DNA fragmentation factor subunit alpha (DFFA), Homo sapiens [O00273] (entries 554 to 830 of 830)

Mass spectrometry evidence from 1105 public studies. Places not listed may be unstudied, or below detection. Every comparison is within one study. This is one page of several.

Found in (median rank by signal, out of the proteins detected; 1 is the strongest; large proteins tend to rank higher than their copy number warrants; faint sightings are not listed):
  RCC4 cells: no. 2800 of 6300 (1 study)
  articular chondrocytes: no. 3000 of 7200 (1 study)
  A549 cells (Homo sapiens with Influenza A virus): no. 3000 of 7100 (4 studies, 2300 to 3300)
  diffuse intrinsic pontine glioma cells: no. 1800 of 2600 (1 study)
  jejunal enterocytes: no. 2800 of 6200 (1 study)
  astrocytes (Homo sapiens with Severe acute respiratory syndrome coronavirus 2): no. 2700 of 5600 (1 study)
  nasal epithelium ALI culture: no. 2400 of 4300 (1 study)
  bladder cancer cell lines: no. 2500 of 4900 (1 study)
  testis: no. 2700 of 5700 (1 study)
  NCI-H1568 cells: no. 3000 of 7200 (1 study)
  PNT1A cells: no. 2600 of 5300 (1 study)
  BE(2)-C cells: no. 2700 of 5400 (2 studies, 2100 to 3200)
  granulosa cells: no. 2300 of 4000 (4 studies, 1700 to 2600)
  Hep3B2.1-7 cells: no. 3000 of 6600 (1 study)
  astrocytes (Homo sapiens with Human immunodeficiency virus 1 with Severe acute respiratory syndrome coronavirus 2): no. 2700 of 5600 (1 study)
  MRC-5 cells (Homo sapiens with Simian adenovirus Y25 with Severe acute respiratory syndrome coronavirus 2): no. 2800 of 5900 (1 study)
  JHOC-5 cells: no. 3000 of 6900 (2 studies, 2800 to 3200)
  adipocytes: no. 2000 of 3000 (1 study)
  ileum: no. 2200 of 3500 (1 study)
  451Lu cells: no. 2300 of 4000 (1 study)
  colon submucosa/wall: no. 2000 of 3000 (1 study)
  H226 cells: no. 2100 of 3100 (1 study)
  brain organoids (Homo sapiens with Oropouche virus): no. 2700 of 5200 (1 study)
  colorectal adenoma: no. 2900 of 6300 (2 studies, 2400 to 3400)
  frontal cortex: no. 2300 of 3900 (2 studies, 2100 to 2500)
  prostate tumor orthograft (Homo sapiens with Mus musculus): no. 2100 of 3100 (1 study)
  VL-17A cells: no. 2900 of 6100 (1 study)
  subcutaneous adipose tissue: no. 2600 of 4800 (2 studies)
  cytotrophoblast progenitor cells: no. 2000 of 2900 (1 study)
  C-28/I2 cells: no. 2300 of 3800 (1 study)
  entorhinal cortex: no. 2600 of 4800 (1 study)
  frontal lobe: no. 2000 of 3000 (1 study)
  sensorimotor cortex: no. 2100 of 3200 (1 study)
  cerebellum: no. 2200 of 3300 (1 study)
  adipose tissue mast cells: no. 2100 of 3000 (1 study)
  A549-hACE2 cells (Homo sapiens with Severe acute respiratory syndrome coronavirus 2): no. 3100 of 6700 (1 study)
  transplanted colon organoids: no. 2600 of 4700 (1 study)
  monocyte-derived mature dendritic cells: no. 2400 of 3900 (1 study)
  kidney tubules: no. 2700 of 5000 (1 study)
  femoral artery: no. 2300 of 3600 (1 study)
  CD4+CCR6+ T cells: no. 2700 of 5000 (1 study)
  bone marrow mesenchymal progenitor cells: no. 2200 of 3500 (1 study)
  A549-hACE2 cells: no. 3100 of 6700 (1 study)
  nasal epithelium ALI culture (Homo sapiens with Severe acute respiratory syndrome coronavirus 2): no. 2500 of 4300 (1 study)
  liver metastasis: no. 3200 of 7000 (1 study)
  myotubes: no. 2700 of 4800 (1 study)
  middle temporal gyrus: no. 2200 of 3200 (1 study)
  patient-derived glioblastoma cells: no. 2500 of 4100 (1 study)
  iPSC-derived endothelial cells: no. 3200 of 6700 (1 study)
  skeletal muscle: no. 2300 of 3600 (2 studies, 1500 to 3200)
  HFFF-TERT fibroblasts (Homo sapiens with Human betaherpesvirus 5): no. 3300 of 7000 (2 studies, 3200 to 3300)
  skin fibroblasts: no. 2400 of 3900 (8 studies, middle half 2200 to 2600)
  enteroids: no. 3100 of 6300 (1 study)
  HFFF2 cells: no. 3200 of 6700 (1 study)
  A431/CCKBR cells: no. 2300 of 3500 (1 study)
  bone marrow plasma cells: no. 2800 of 4900 (2 studies, 2200 to 3300)
  liver: no. 2800 of 4900 (10 studies, middle half 2600 to 3300)
  skin: no. 2700 of 4700 (5 studies, 1600 to 3700)
  Flp-In T-REx 293 cells: no. 3600 of 8300 (1 study)
  cultured adipocytes: no. 3100 of 6000 (1 study)
  prefrontal cortex: no. 3700 of 8500 (1 study)
  mature monocyte-derived dendritic cells (Homo sapiens with human herpesvirus 2): no. 2500 of 3800 (1 study)
  hippocampal graft (Homo sapiens with Mus musculus): no. 3500 of 7600 (1 study)
  osteoblasts: no. 3400 of 7100 (1 study)
  placenta barrier model: no. 3400 of 7000 (1 study)
  cerebral cortex: no. 3200 of 6200 (2 studies, 2800 to 3600)
  RH36 cells: no. 2700 of 4300 (1 study)
  TIG-3 cells: no. 3300 of 6700 (1 study)
  intestinal epithelial cell monolayers: no. 3000 of 5500 (1 study)
  lung adenocarcinoma cells: no. 3500 of 7100 (2 studies, 2700 to 4300)
  monocyte-derived mature dendritic cells (Homo sapiens with Human alphaherpesvirus 2): no. 2600 of 3900 (1 study)
  interventricular septum: no. 3100 of 5400 (1 study)
  exocrine pancreas parenchyma: no. 3200 of 5900 (1 study)
  pericytes: no. 3400 of 6500 (1 study)
  stem cell-derived cerebral organoids: no. 3200 of 5600 (1 study)
  vertebra: no. 3200 of 5700 (1 study)
  HFF-1 cells (Homo sapiens with Human betaherpesvirus 5): no. 3100 of 5100 (1 study)
  intestinal organoid monolayers (Homo sapiens with microbial community): no. 3400 of 6300 (1 study)
  CA1 region of hippocampus: no. 3100 of 5300 (1 study)
  monocyte-derived mature dendritic cells (Homo sapiens with Human alphaherpesvirus 1): no. 2700 of 3900 (1 study)
  hepatocytes: no. 2800 of 4300 (2 studies)
  metastatic pancreatic ductal adenocarcinoma tumor: no. 3600 of 7000 (1 study)
  HFFF2 cells (Homo sapiens with Human betaherpesvirus 5): no. 3600 of 6800 (1 study)
  KM12 cells: no. 3600 of 6700 (1 study)
  Huh7 cells (Homo sapiens with MERS coronavirus): no. 3700 of 6900 (1 study)
  perirhinal cortex: no. 3100 of 4900 (1 study)
  CaOV3 cells: no. 3200 of 5000 (1 study)
  KCNR cells: no. 4200 of 8700 (1 study)
  NCI-H292 cells: no. 3500 of 6000 (1 study)
  renal proximal tubular epithelial cells (Homo sapiens with BK polyomavirus): no. 4000 of 7500 (1 study)
  dentate gyrus: no. 3200 of 4900 (1 study)
  liver sinusoidal endothelial cells: no. 3800 of 6800 (1 study)
  pelvis: no. 3400 of 5400 (1 study)
  renal proximal tubular epithelial cells: no. 4000 of 7500 (1 study)
  left ventricle: no. 3700 of 6200 (3 studies, 2200 to 4100)
  liver spheroids: no. 3600 of 5900 (1 study)
  THP-1 cells (Homo sapiens with Semliki Forest virus): no. 3300 of 4900 (1 study)
  iPSC-derived microglia: no. 3800 of 6500 (1 study)
  temporal cortex: no. 3500 of 5300 (1 study)
  valve interstitial cells: no. 4200 of 7600 (1 study)
  colon goblet cells: no. 4000 of 6800 (1 study)
  Mast97 cells: no. 4600 of 8700 (1 study)
  MAST109 cells: no. 4600 of 8700 (1 study)
  pleura: no. 3700 of 5500 (1 study)
  anterior lens capsule: no. 3700 of 5500 (1 study)
  CD8+ CAR-T cells: no. 4100 of 6400 (1 study)
  myocardium: no. 4000 of 6000 (1 study)
  D283 Med cells: no. 5300 of 9600 (1 study)
  hepatic stellate cells: no. 4400 of 6400 (1 study)
  A673 cells: no. 4400 of 6300 (1 study)
  OV231 cells: no. 4700 of 7200 (1 study)
  SEM cells: no. 5400 of 8100 (1 study)

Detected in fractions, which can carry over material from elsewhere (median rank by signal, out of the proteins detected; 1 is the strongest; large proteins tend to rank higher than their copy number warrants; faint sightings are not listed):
  HD-MB03 cells, nucleus: no. 98 of 2200 (1 study)
  HEK293F cells, cytoplasm: no. 430 of 5700 (1 study)
  MIA PaCa-2 cells, soluble fraction: no. 320 of 2000 (1 study)
  MIA PaCa-2 cells, culture medium: no. 470 of 2500 (1 study)
  fibroblasts, cytosol: no. 840 of 6100 (1 study)
  fibroblasts, cytosol (Homo sapiens with Murine respirovirus): no. 880 of 5900 (1 study)
  retina, lysis buffer extract: no. 820 of 4400 (1 study)
  hippocampus, lysis buffer extract: no. 830 of 4300 (1 study)
  MDA-MB-231 cells, cytosol: no. 840 of 4200 (1 study)
  HEK293F cells, cytosol: no. 710 of 2900 (1 study)
  HEK293 cells, cytosol: no. 780 of 3500 (1 study)
  HEK293 cells, soluble fraction: no. 870 of 4300 (1 study)
  SU-DHL-5 cells, chromatin: no. 800 of 3400 (1 study)
  HEK293 cells, culture medium: no. 710 of 2500 (1 study)
  iPSC-derived astrocytes, culture medium: no. 810 of 3100 (1 study)
  IMR-90 cells, soluble fraction: no. 1300 of 7100 (1 study)
  BEAS-2B cells, cytoplasm: no. 960 of 3800 (1 study)
  naive pluripotent stem cells, chromatin: no. 1200 of 5600 (1 study)
  HCT116 cells, cytoplasm: no. 940 of 3200 (1 study)
  HEK293F cells, nucleus: no. 1200 of 5100 (1 study)
  hippocampus, RIPA buffer extract: no. 1100 of 4200 (1 study)
  SW480 cells, culture medium: no. 1200 of 5100 (1 study)
  pancreatic cancer cell lines, culture medium: no. 1200 of 4100 (1 study)
  lung cancer cell lines, culture medium: no. 1200 of 4100 (1 study)
  K562 cells, NP-40-soluble fraction: no. 1600 of 5400 (1 study)
  LS1034 cells, culture medium: no. 1700 of 5700 (1 study)

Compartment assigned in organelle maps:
  cytosol: U2OS cells, Flp-In 293 cells, HEK293 cells, SGBS adipocytes, SGBS preadipocytes, iNeurons, iPSC-CMs, CFBE41o- cells, A549 cells

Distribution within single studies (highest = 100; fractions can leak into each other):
  haematopoietic and lymphoid cancer cell lines 100, prostate cancer cell lines 75, skin cancer cell lines 74, stomach cancer cell lines 73, down to biliary tract cancer cell lines 41
  MDA-MB-157 cells 100, BT-20 cells 90, SUM149PT cells 76, CAL-51 cells 73, down to T47D cells 55
  HCC2157 cells 100, BT-549 cells 99, HCC1937 cells 79, MDA-MB-231 cells 63, down to MDA-MB-453 cells 44
  PLB-985 cells 100, ML-2 cells 92, ME-1 cells 83, MM6 cells 83, down to EOL-1 cells 36
  KYSE-270 cells 100, SU.86.86 cells 71, TT cells 48, COR-L24 cells 46
  2102Ep cells 100, embryonic stem cells 84, foreskin fibroblasts 23
  HEK293T cells 100, Jurkat cells 54, CAL-33 cells 53, SK-N-AS cells 34
  HEK293T cells 100, HCT116 cells 69, U2OS cells 57, RPE1 cells 45
  HLE cells 100, PH5CH hepatocytes 68, SNU-182 cells 65, HuH-1 cells 56, down to PLC/PRF/5 cells 31
  NCI-H1975 cells 100, NCI-H2030 cells 88, K562 cells 74, Jurkat cells 74, down to LPS141 cells 48
  HPAC cells 100, MIA PaCa-2 cells 81, SW1990 cells 65, PANC-1 cells 53, down to Panc 10.05 cells 38
  HLE cells 100, PH5CH-LTm cells 82, PH5CM-LTb1 cells 70, PH5CH cells 68, down to PLC/PRF/5 cells 31
  NCI-H23 cells culture medium 100, NCI-H1975 cells culture medium 66, NCI-H1437 cells culture medium 25
  GIN28 cells membranes 100, GIN31 cells membranes 56, astrocytes membranes 48, GIN8 cells membranes 41
  NIH:OVCAR-3 cells 100, IGROV1 cells 92, KURAMOCHI cells 89, ES-2 cells 84, down to CaOV3 cells 45
  fractions of neural stem cells: cytosol 100, whole 83, nucleus 22
  MOLM-16 cells 100, K562 cells 97, NOMO-1 cells 22
  BT-549 cells 100, MCF10A cells 42, MDA-MB-231 cells 39
  fractions of HEK293T cells: whole 100, microsomes 78, REEP5-positive ER membrane vesicles 53

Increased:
  gemcitabine (20 nM, 24 h) vs untreated, in human A375 melanoma cells: 1.7x (n=3)
  BT-549 triple-negative breast cancer cells vs non-tumorigenic MCF-10A cells, in human BT-549 breast cancer cells vs human MCF-10A breast epithelial cells: 2.2x (n=9)
  hESC-macrophage engraftment vs no macrophages, day 3, in engineered cardiac microtissues from human embryonic stem cell-derived cardiomyocytes and fibroblasts: 1.9x (n=7)
  neoplastic parenchyma vs histologically healthy acinar parenchyma, in microdissected parenchymal regions of pancreas from pancreatic ductal adenocarcinoma patients: 1.8x (n=9)
  5 µM FRB44 vs untreated, in patient-derived GNS166 glioma stem cells cultured as adherent neural stem cell cultures: 1.6x (n=4)
  5 µM FRB56 vs untreated, in patient-derived GNS166 glioma stem cells cultured as adherent neural stem cell cultures: 1.7x (n=4)
  LYSET knockout vs wild type, in lysosomes purified from human HEK293T cells: 1.7x (n=3)
  HNF4A DNA-binding domain deletion vs wild type, at day 16, in immature hepatocytes (day 16 of differentiation) derived from human embryonic stem cells: 2x (n=4)
  Inflachromene (5 days) vs untreated, in proliferative early-passage human IMR90 lung fibroblasts: 1.5x (n=3)
  iPSC-derived endothelial cells (day 21) vs undifferentiated iPSCs, in human iPSC-derived endothelial cells vs human induced pluripotent stem cells: 2.4x (n=3)
  pitavastatin plus GGPP vs pitavastatin alone, in BRAF-inhibitor resistant cells, in human K029A melanoma cells: 1.3x (n=3)
  day 34 vs day 22 of differentiation, in kidney organoids differentiated from human induced pluripotent stem cells: 1.6x (n=3)
  radioresistant OE33R vs parental radiosensitive OE33P, in human OE33 oesophageal adenocarcinoma cells: 1.7x (n=4)
  5 uM brequinar (7 days) vs DMSO, in human PaTu-8902 pancreatic cancer cells: 2.3x (n=3)
  rosiglitazone vs DMSO (8 days), in in vitro differentiated human SGBS adipocytes: 1.9x (n=3)
  10 µM TBBPS vs DMSO (8 days), in in vitro differentiated human SGBS adipocytes: 2x (n=4)
  FT671 vs DMSO, undifferentiated, in human SH-SY5Y neuroblastoma cells: 1.7x (n=3)
  differentiation for 10 days vs undifferentiated, wild type, in human SH-SY5Y neuroblastoma cells: 1.5x (n=3)
  temozolomide for 6 days vs untreated, in human U251 glioblastoma cells under continuous temozolomide treatment: 1.6x (n=5)

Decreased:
  influenza A virus infection (18 h) vs mock, in human A549 cells: 1.7x (n=3)
  cortical organoids (IDMA medium) vs undifferentiated iPSCs, in 10-week cortical organoids differentiated from human induced pluripotent stem cells vs human induced pluripotent stem cells (UCLiOO017-A-1 line): 1.7x (n=3)
  cortical organoids (BrainPhys medium) vs undifferentiated iPSCs, in 10-week cortical organoids differentiated from human induced pluripotent stem cells vs human induced pluripotent stem cells (UCLiOO017-A-1 line): 6.4x (n=3)
  60 days of differentiation vs undifferentiated stem cells, in human neocortex-derived neuroepithelial stem cell cultures: 1.6x (n=3)
  90 days of differentiation vs undifferentiated stem cells, in human neocortex-derived neuroepithelial stem cell cultures: 2.2x (n=3)
  120 days of differentiation vs undifferentiated stem cells, in human neocortex-derived neuroepithelial stem cell cultures: 1.8x (n=2)
  POMGNT1 knockout vs wild type, in human HEK293T cells: 2.1x (n=5)
  cPDS vs untreated, in human HEK293T cells: 1.6x (n=5)
  MG132 vs DMSO in cysteine-free medium, in human HEK293T cells: 1.8x (n=4)
  14 days on 3D PDMS scaffolds vs day 0, in CD34-positive hematopoietic stem cells from mobilized peripheral blood of healthy donors, expanded in vitro: 1.5x (n=4)
  day 12 of HC3X differentiation vs day 0 undifferentiated, in human induced pluripotent stem cells undergoing hepatogenic differentiation: 1.6x (n=4)
  day 20 of HC3X differentiation vs day 0 undifferentiated, in human induced pluripotent stem cells undergoing hepatogenic differentiation: 1.8x (n=4)
  MG132 (from 2 h after infection) vs no MG132, in vaccinia virus infection at 12 h, in human HFFF-TERT fibroblasts: 1.3x (n=3)
  Torin2 (24 h) vs DMSO, in human HMC3 microglial cells: 1.7x (n=3)
  miR-940 overexpression vs control pre-miR transfection, in human HT-1080 fibrosarcoma cells: 2.6x (n=4)
  MERS-CoV infection (24 h) vs mock, in human Huh7 hepatoma cells: 1.5x (n=3)
  Ngn2-induced neurons (18 days) vs hiPSCs, in human hiPSC-derived Ngn2-induced neurons vs human hiPSCs: 5.2x (n=2)
  day 2 vs day 0 of neuronal differentiation, in H9 human embryonic stem cells differentiating into induced neurons by NGN2 induction: 1.4x (n=2)
  ATG12 knockout vs wild type, in day-12 induced neurons derived from human H9 embryonic stem cells: 1.4x (n=3)
  day 14 of neuronal induction vs undifferentiated iPSCs, in human iPSC-derived cells carrying doxycycline-inducible NGN2, cultured feeder-free: 1.9x (n=3)
  aneurysm tissue without thrombus vs control aorta, in infrarenal abdominal aorta tissue from human adults: 2.8x (n=5)
  day 60 vs day 5 of maturation, cTnC D65A mutant, in human iPSC-derived cardiomyocytes: 1.7x (n=3)
  day 3 of neuronal differentiation vs undifferentiated iPSCs, in human KOLF2.1J iPSCs differentiated into neurons in culture: 1.6x (n=5)
  day 7 of neuronal differentiation vs undifferentiated iPSCs, in human KOLF2.1J iPSCs differentiated into neurons in culture: 2.3x (n=5)
  day 14 of neuronal differentiation vs undifferentiated iPSCs, in human KOLF2.1J iPSCs differentiated into neurons in culture: 1.5x (n=5)
  day 21 of neuronal differentiation vs undifferentiated iPSCs, in human KOLF2.1J iPSCs differentiated into neurons in culture: 1.8x (n=5)
  day 28 of neuronal differentiation vs undifferentiated iPSCs, in human KOLF2.1J iPSCs differentiated into neurons in culture: 1.9x (n=5)
  day 5 vs day 0 of doxycycline-induced NGN3 differentiation, in human NGN3-inducible iPSC-derived neurons (NGN3m line) differentiated in culture: 2.1x (n=3)
  day 5 vs day 3 of doxycycline-induced NGN3 differentiation, in human NGN3-inducible iPSC-derived neurons (NGN3m line) differentiated in culture: 2.2x (n=3)
  day 7 of differentiation vs day 0 iPSCs, in human Ff-I01 iPSCs differentiated into hepatocyte-like cells in 2D culture: 1.5x (n=3)
  day 9 of differentiation vs day 0 iPSCs, in human Ff-I01 iPSCs differentiated into hepatocyte-like cells in 2D culture: 1.5x (n=3)
  day 11 of differentiation vs day 0 iPSCs, in human Ff-I01 iPSCs differentiated into hepatocyte-like cells in 2D culture: 2.1x (n=3)
  day 13 of differentiation vs day 0 iPSCs, in human Ff-I01 iPSCs differentiated into hepatocyte-like cells in 2D culture: 2.9x (n=3); this study has 2 more such comparisons
  erdafitinib-resistant vs parental, in human JMSU1 bladder cancer cells: 1.6x (n=3)
  palbociclib (7 days) vs DMSO, in serum-containing medium, in human MDA-MB-231 breast cancer cells: 1.3x (n=2)
  radioresistant vs parental (radiosensitive), in human MDA-MB-231 triple-negative breast cancer cells: 2.5x (n=3)
  100 nM crenolanib vs DMSO control, in human MOLM-14 acute myeloid leukemia cells: 1.4x (n=3)
  day 10 vs day 1 of differentiation, with IGF1, in primary human myotubes differentiated in culture from skeletal muscle myoblasts in serum-free medium: 1.6x (n=4)
  day 59 duct-like organoids vs day 13 pancreatic progenitors, in pancreatic cells differentiated in vitro from human embryonic stem cell line HUES8: 1.4x (n=3)
  JNJ-64619178 plus indisulam (96 h) vs DMSO, in human PSN1 pancreatic cancer cells: 2.1x (n=8)
  day 18 vs day 0 of neuronal induction, 3D culture, in human ReNcell neural stem cells differentiated into neurons: 1.6x (n=2)
  Sertoli cell only syndrome vs obstructive azoospermia with normal spermatogenesis, in formalin-fixed paraffin-embedded testis biopsies from men with azoospermia: 4.8x (n=9)
  Semliki Forest virus infection vs mock, in human THP-1 cells: 2.4x (n=4)
  2% DMSO vs N2B27 medium without DMSO, in human naive pluripotent stem cells differentiated in 2D culture toward trophectoderm: 1.6x

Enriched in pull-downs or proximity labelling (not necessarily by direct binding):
  APEX-KCNK3 pull-down vs YFP or empty-vector control, in streptavidin pull-downs of biotinylated proteins from human cells expressing APEX constructs: quantified only in APEX-KCNK3 (n=3)
  RAF1 catalytic domain-TurboID vs GFP-TurboID, both in full medium, in streptavidin pull-downs of biotinylated proteins from human cells with doxycycline-inducible TurboID fusions: quantified only in CAT full medium (n=3)
  TurboID-MCL1 pull-down vs TurboID-GFP alone, in streptavidin pull-downs from human HCT116 cells expressing TurboID-MCL1 vs streptavidin pull-downs from human HCT116 cells expressing TurboID-GFP: 41x (n=3)
  full-length MAGOH pull-down vs anti-FLAG control, in anti-FLAG pull-downs from human HEK-293 cells: quantified only in MAGOH full length (n=3)
  anti-CCT3 IP vs mock IgG IP, nuclear fraction, in pull-downs from the nuclear fraction of DSP-crosslinked human HEK293-F cells: quantified only in nucleus CCT3 (n=4)
  PSMA4-BirA* pull-down vs BirA* alone, in streptavidin pull-downs from human HEK293T (Flp-In T-REx 293) cells with tetracycline-induced expression of the biotin ligase BirA*, grown with biotin: 3.4x (n=4)
  NUDT5-3xFlag pull-down vs untagged control pull-down, in anti-FLAG pull-downs from human HEK293T cells: 2x (n=3, technical repeats)
  MYB ChIP vs IgG ChIP, both dTAG-treated, in ChIP pull-downs of crosslinked chromatin from human Jurkat cells: quantified only in dTAG MYB (n=4)
  ARNTL pull-down vs IgG, cells in FBS, in RIME pull-downs from human LNCaP prostate cancer cells: 2.1x (n=4)
  ARNTL pull-down vs IgG, cells treated with enzalutamide for 48 h, in RIME pull-downs from human LNCaP prostate cancer cells: 3x (n=4)
  TRIM24 pull-down vs IgG, in RIME pull-downs from human MCF-7 cells: quantified only in MCF-7 TRIM24 (n=4)
  TurboID-TAp53β pull-down vs TurboID alone, in streptavidin pull-downs from human U2OS Flp-In T-REx cells expressing TurboID fusions, induced with tetracycline for 24 h: 4x (n=3)
  TurboID-TAp53γ pull-down vs TurboID alone, in streptavidin pull-downs from human U2OS Flp-In T-REx cells expressing TurboID fusions, induced with tetracycline for 24 h: 2.7x (n=3)
  TurboID-Δ40p53α pull-down vs TurboID alone, in streptavidin pull-downs from human U2OS Flp-In T-REx cells expressing TurboID fusions, induced with tetracycline for 24 h: 6.2x (n=3)
  SUMO2/3 pull-down vs IgG control pull-down, vehicle-treated, in RIME chromatin pull-downs from human VCaP cells: 12x (n=3)

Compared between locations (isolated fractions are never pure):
  embryonal carcinoma cells vs foreskin fibroblasts, in Homo sapiens: 4.8x higher (n=3)
  immune-enriched vs tumor-enriched cellular neighborhood, in archival FFPE triple-negative breast cancer tissue, laser-microdissected cellular neighborhoods: 2.4x lower (n=4)
  nucleus vs cytosol, resting cells, in Homo sapiens CD4+ T cells: 3.8x lower (n=3)
  membrane/organelle fraction vs cytosol, resting cells, in Homo sapiens CD4+ T cells: 2.1x lower (n=3)
  isolated cerebral vessels vs bulk cortical tissue, in cortical brain tissue of healthy adult humans: 5.7x lower (n=4)
  nucleus vs cytoplasm in mock-infected cells, in Homo sapiens cultured cells: 8.7x lower (n=4)
  embryonic stem cells vs foreskin fibroblasts, in Homo sapiens: 3.7x higher (n=3)
  nuclear fraction vs cytoplasmic fraction, in Homo sapiens HEK293F cells: 2.8x lower (n=4)
  microsomes vs cell lysate, in human HEK293T cells expressing cleavable epitope-tagged REEP5: 1.3x lower (n=3)
  HepG2 cells vs PH5CH hepatocytes, in Homo sapiens: 1.6x lower (n=3)
  Huh-7 Lunet hepatoma cells vs HEK293 cells, in Homo sapiens: 3x lower (n=4)
  neurites vs somata, wild-type ZNF804A, in Homo sapiens iPSC-derived cortical neurons: 1.8x higher (n=5)
  KURAMOCHI vs CAOV3 cells, in Homo sapiens: 2x higher (n=6)
  nucleus vs whole cell input, in human neural stem cells: 3.5x lower (n=4)
  nucleus vs cytosol, in human neural stem cells: 4.4x lower (n=4)
  hSYN1::dTomato+ neurons vs SOX2::EGFP+ progenitors at day 40, in Homo sapiens: 1.4x higher (n=3)
  hSYN1::dTomato+ neurons vs SOX2::EGFP+ progenitors at day 60, in Homo sapiens: 1.3x lower (n=3)

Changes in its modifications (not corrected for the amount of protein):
  S110 phosphorylation (O00273): cisplatin for 24 h vs untreated, V5 control cells, in human OVCAR5 ovarian cancer cells: quantified only in V5 untreated (n=4)
  S110 phosphorylation (O00273): SCF (8 min) vs untreated, in human skin-derived mast cells cultured from skin: quantified only in SCF 8 min (n=3)
  S110 phosphorylation (O00273): SCF (8 min) vs untreated, in human skin-derived mast cells cultured from foreskin tissue: quantified only in SCF 8 min (n=3)
  S207 phosphorylation (O00273): 10% serum (10 min) vs untreated, in human HaCaT cells: 48x lower (n=4)
  S232 phosphorylation (O00273): 10% serum (10 min) vs untreated, in human DLD-1 cells: 1.9x higher (n=4)
  S232 phosphorylation (O00273): Salmonella infection (30 min) vs uninfected, in human HCT116 cells: 2.7x higher (n=3)
  S232 phosphorylation (O00273): Salmonella infection (2 h) vs uninfected, in human HCT116 cells: 2.2x higher (n=3)
  S232 phosphorylation (O00273): cisplatin for 24 h vs untreated, V5 control cells, in human OVCAR5 ovarian cancer cells: 1.6x lower (n=4)
  S257 phosphorylation (O00273): MRTX1257 (24 h) vs DMSO, in human MIA PaCa-2 pancreatic cancer cells: 3.1x higher (n=4)
  S257 phosphorylation (O00273): vvDD-IL2 vaccinia virus infection vs mock, in human PANC-1 pancreatic carcinoma cells: 1.8x higher (n=4)
  S28 phosphorylation (O00273): hypoxia and glucose deprivation vs normoxia and glucose-replete, in human 5637 bladder cancer cells: 15x higher (n=3)
  S28 phosphorylation (O00273): 10% serum (10 min) vs untreated, in human cardiac myocytes (HCM) in culture: 1.9x higher (n=4)
  S28 phosphorylation (O00273): 10% serum (10 min) vs untreated, in human HaCaT cells: 3.8x higher (n=4)
  S28 phosphorylation (O00273): tamoxifen-resistant (TAMR) vs parental, both serum-starved and unstimulated, in human MCF7 breast cancer cells: 6.1x higher (n=3)
  S28 phosphorylation (O00273): vvDD-IL2 vaccinia virus infection vs mock, in human PANC-1 pancreatic carcinoma cells: 1.6x higher (n=4)
  S28 phosphorylation (O00273): BDNF for 45 min vs unstimulated, in human SH-SY5Y neuroblastoma cells stably expressing TrkB: 5.8x higher (n=3)
  S28 phosphorylation (O00273): hypoxia and glucose deprivation vs normoxia and glucose-replete, in human T24 bladder cancer cells: 16x higher (n=3)
  S315 phosphorylation (O00273): FGF4 (1 h) vs untreated, in human MCF-7 breast cancer cells: 2.1x lower (n=3)
  S315 phosphorylation (O00273): cisplatin for 24 h vs untreated, V5-CT45 cells, in human OVCAR5 ovarian cancer cells: 1.6x lower (n=4)
  S315 phosphorylation (O00273): vvDD-IL2 vaccinia virus infection vs mock, in human PANC-1 pancreatic carcinoma cells: 1.5x lower (n=4)
  S315 phosphorylation (O00273): DYRK1A(WT)-SFB overexpression vs parental, in human RPE-1 retinal pigment epithelial cells: 1.4x lower (n=4)
  S315 phosphorylation (O00273): kinase-dead DYRK1A(K188R)-SFB vs wild-type DYRK1A-SFB overexpression, in human RPE-1 retinal pigment epithelial cells: 1.4x higher (n=4)
  S315 phosphorylation (O00273): 2 µM rosiglitazone vs solvent control, in differentiated human SGBS adipocytes at day 12: 2.1x higher (n=4)
  Y27 phosphorylation (O00273): 10% serum (10 min) vs untreated, in human cardiac myocytes (HCM) in culture: 2.7x higher (n=4)